## Sus scrofa DYNLRB1 Dynein light chain roadblock

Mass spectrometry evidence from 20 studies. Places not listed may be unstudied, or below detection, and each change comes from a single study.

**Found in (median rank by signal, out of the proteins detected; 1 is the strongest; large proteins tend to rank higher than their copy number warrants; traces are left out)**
  lung [#800 of 4200 (2 studies, 640 to 950)]
  left ventricle [#900 of 5000 (1 study)]
  pancreas [#1100 of 6500 (2 studies, 870 to 1300)]
  heart left ventricle [#890 of 3500 (1 study)]
  right ventricle [#1100 of 5000 (1 study)]
  oocytes [#640 of 1700 (1 study)]
  duodenum [#970 of 3500 (1 study)]
  skeletal muscle [#920 of 3000 (1 study)]
  pancreatic ductal organoids [#1600 of 8300 (1 study)]
  right atrium [#1200 of 5200 (1 study)]
  left atrium [#1300 of 5200 (1 study)]
  stomach pylorus [#1000 of 3000 (1 study)]
  cerebral cortex [#1300 of 4600 (1 study)]
  lung [#1400 of 4600 (1 study)]
  liver [#1700 of 5600 (1 study)]
  caudate nucleus [#1600 of 5100 (1 study)]
  airway leukocytes [#1200 of 2400 (1 study)]
  glomerulus [#900 of 1400 (1 study)]
  lung upper lobe [#1400 of 2900 (1 study)]
  lung lower lobe [#1500 of 3200 (1 study)]
  stomach fundus [#1400 of 2400 (1 study)]
  peripheral blood mononuclear cells [#1600 of 2800 (1 study)]
  heart [#1500 of 2400 (1 study)]
  endometrium [#2800 of 5100 (1 study)]
  pituitary gland [#4500 of 6400 (1 study)]

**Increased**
  360 days vs 60 days of age, in backfat of Ningxiang barrow pigs: 1.3x (n=3)

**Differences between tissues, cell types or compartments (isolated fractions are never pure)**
  jejunum vs proximal colon, in gastrointestinal mucus of adult pig: 1.4x lower (n=3)